Akkermansia muciniphila purA (Adenylosuccinate synthetase)

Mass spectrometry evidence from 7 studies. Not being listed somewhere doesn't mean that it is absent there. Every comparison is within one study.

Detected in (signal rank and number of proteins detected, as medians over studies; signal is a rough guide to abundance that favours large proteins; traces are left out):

- cultured cells — rank 230 of 1300 (5 studies, 210 to 390)
- feces (Mus musculus with Bacteroides caecimuris with Akkermansia muciniphila) — rank 1200 of 3900 (1 study)

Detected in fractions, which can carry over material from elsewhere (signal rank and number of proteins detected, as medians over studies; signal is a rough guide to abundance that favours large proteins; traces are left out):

- cultured cells, EV-free supernatant — rank 100 of 1000 (1 study)

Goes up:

- added Akkermansia muciniphila vs Bacteroides caecimuris alone, in control mice — feces of gnotobiotic mice colonized with Bacteroides caecimuris — quantified only in wild type, +Akkermansia (n=6)
- added Akkermansia muciniphila vs Bacteroides caecimuris alone, in Hsp60-deleted mice — feces of gnotobiotic mice colonized with Bacteroides caecimuris — quantified only in Hsp60 deletion, +Akkermansia (n=6)

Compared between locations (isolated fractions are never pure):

- extracellular vesicles vs EV-free supernatant — secreted fractions of Akkermansia muciniphila culture medium — 240x lower (n=3)